**TLL1 – Tolloid-like protein 1 in Homo sapiens [O43897]**

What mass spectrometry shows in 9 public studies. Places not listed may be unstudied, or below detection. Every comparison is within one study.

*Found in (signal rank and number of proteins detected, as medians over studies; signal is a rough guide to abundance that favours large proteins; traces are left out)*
• placenta barrier model: #2300 of 7000 (1 study)
• DKFZ-BT66 cells: #3900 of 5700 (1 study)
• midbrain organoids: #4100 of 6300 (1 study)
• renal proximal tubular epithelial cells: #4300 of 6400 (1 study)
• renal proximal tubular epithelial cells (Homo sapiens with BK polyomavirus): #4400 of 6400 (1 study)

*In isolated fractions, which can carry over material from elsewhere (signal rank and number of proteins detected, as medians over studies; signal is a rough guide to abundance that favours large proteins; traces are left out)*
• keratinocytes, culture medium: #260 of 1200 (1 study)

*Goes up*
• human HMC3 microglial cells; Torin2 (24 h) vs DMSO: quantified only in Torin2 (n=3)
• human iPSC-derived cells carrying doxycycline-inducible NGN2, cultured feeder-free; day 14 of neuronal induction vs undifferentiated iPSCs: quantified only in Day 14 neurons (n=3)
• culture medium of human kidney PDGFRβ+ mesenchymal cells; TGF-β1 (48 h) vs untreated: 1.5-fold (n=3)
• culture medium of human kidney PDGFRβ+ mesenchymal cells; TGF-β1 (72 h) vs untreated: 1.5-fold (n=3)
• culture supernatant of human N/TERT keratinocytes grown on fibronectin; HPV8-E7 wild type vs empty vector: quantified only in HPV8-E7 wt (n=6)